**Escherichia coli mfd – Transcription-repair-coupling factor**

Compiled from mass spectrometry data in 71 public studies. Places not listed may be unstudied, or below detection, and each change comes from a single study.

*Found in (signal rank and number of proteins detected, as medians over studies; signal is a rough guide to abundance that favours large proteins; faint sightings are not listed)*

* cultured cells (Escherichia coli with Piromyces finnis); no. 320 of 1600 (1 study)
* cultured cells (Escherichia coli with Escherichia virus T7); no. 480 of 2700 (1 study)
* cultured cells; no. 510 of 1700 (61 studies, middle half 350 to 710)
* cultured cells (Escherichia coli with Eggerthella lenta); no. 730 of 1300 (1 study)
* biofilm; no. 950 of 2100 (2 studies, 950 to 960)
* cultured cells (Escherichia coli with Escherichia phage hildybeyeler); no. 1100 of 2400 (1 study)

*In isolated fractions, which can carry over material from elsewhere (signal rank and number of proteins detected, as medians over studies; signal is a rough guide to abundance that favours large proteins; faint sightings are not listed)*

* cultured cells, membrane vesicles, gradient fraction 8; no. 110 of 2000 (1 study)
* cultured cells, membrane vesicles; no. 100 of 1500 (1 study)
* cultured cells, membrane vesicles, gradient fraction 10; no. 110 of 1100 (1 study)
* cultured cells, membrane vesicles, gradient fraction 7; no. 150 of 2000 (1 study)
* cultured cells, membrane vesicles, gradient fraction 11; no. 170 of 1900 (1 study)
* cultured cells, membrane vesicles, gradient fraction 6; no. 210 of 2000 (1 study)
* cultured cells, ribosomes; no. 130 of 660 (1 study)
* cultured cells, membranes; no. 220 of 2000 (1 study)
* cultured cells, membrane vesicles, gradient fraction 5; no. 280 of 2000 (1 study)
* culture medium (Escherichia phage lambda with Escherichia coli); no. 270 of 1500 (1 study)
* cultured cells, membrane vesicles, gradient fraction 3; no. 290 of 1600 (1 study)
* cultured cells, membrane vesicles, gradient fraction 4; no. 320 of 2000 (1 study)
* cultured cells, inclusion bodies; no. 280 of 1100 (1 study)
* cultured cells, protein aggregates; no. 430 of 2400 (1 study)

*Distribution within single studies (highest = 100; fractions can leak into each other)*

* fractions of cultured cells: membrane vesicles, gradient fraction 8 100, membrane vesicles 98, membrane vesicles, gradient fraction 7 77, membrane vesicles, gradient fraction 10 75, down to membrane vesicles, gradient fraction 3 48

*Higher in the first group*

* dnaKJ deletion vs wild type, in Escherichia coli MG1655 cells grown in LB: 6× (n=2)
* dnaKJ and lon deletion vs wild type, in Escherichia coli MG1655 cells grown in LB: 8.3× (n=2)
* early stationary phase vs exponential phase, in OOPS interphase (protein-RNA adducts) from UV-cross-linked Escherichia coli K-12 DH5α cells grown in M9LB medium: 1.6× (n=3)
* lon E240K suppressor vs rnpA49 parent, both at 40 C, in Escherichia coli K-12 MG1655 cultures: 1.4× (n=2)
* 5x rnpA49 amplification vs rnpA49 parent, both at 40 C, in Escherichia coli K-12 MG1655 cultures: 1.5× (n=2)
* EPEC-0 infection (2 h) vs uninfected, in human SNU-C5 colorectal cancer cells: 2.7× (n=2)
* EPEC-1 infection (2 h) vs uninfected, in human SNU-C5 colorectal cancer cells: 8.3× (n=2)
* EPEC-2 infection (2 h) vs uninfected, in human SNU-C5 colorectal cancer cells: 7.7× (n=2)
* EPEC-1 TirAA infection (2 h) vs uninfected, in human SNU-C5 colorectal cancer cells: 10× (n=2)

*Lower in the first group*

* periplasmic hGH production (DsbA signal peptide) vs empty vector, in Escherichia coli W3110 Δrha cells carrying a rhamnose-inducible expression vector, grown in LB: 1.7× (n=3)
* periplasmic hGH production (Hbp signal peptide) vs empty vector, in Escherichia coli W3110 Δrha cells carrying a rhamnose-inducible expression vector, grown in LB: 2.3× (n=3)
* miaA deletion vs wild type, in extraintestinal pathogenic Escherichia coli strain UTI89 grown in LB to mid-log phase: 1.5× (n=3)
* evolved K4Me1 vs K4e parental strain, during mevalonate production, in engineered formatotrophic Escherichia coli K4 strains carrying the mevalonate pathway plasmid: 2× (n=4)
* evolved K4Me2 vs K4e parental strain, during mevalonate production, in engineered formatotrophic Escherichia coli K4 strains carrying the mevalonate pathway plasmid: 2.4× (n=4)
* K4M* strain vs K4e parental strain, in engineered formatotrophic Escherichia coli K4 strains: 1.7× (n=3)
* evolved K4Me1 vs K4e parental strain, in engineered formatotrophic Escherichia coli K4 strains: 2.2× (n=3)
* evolved K4Me2 vs K4e parental strain, in engineered formatotrophic Escherichia coli K4 strains: 2.7× (n=3)
* strain LY177 vs strain BW25113, both in glucose, in Escherichia coli cells grown in M9 minimal medium: 2× (n=3)

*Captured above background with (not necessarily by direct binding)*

* RpoB-SPA pull-down vs untagged K12 mock pull-down, in anti-FLAG pull-downs from Escherichia coli K12 lysate with TEV elution: 15× (n=3, technical repeats)
* RpoC-3xFLAG pull-down vs no-FLAG control pull-down, in anti-FLAG pull-downs from formaldehyde-crosslinked Escherichia coli MG1655 cultures: 18× (n=3)
* phosphohistidine analog probe pull-down vs methyl control probe pull-down, in photoaffinity probe streptavidin pull-downs from Escherichia coli K-12 lysate: 4.9× (n=3)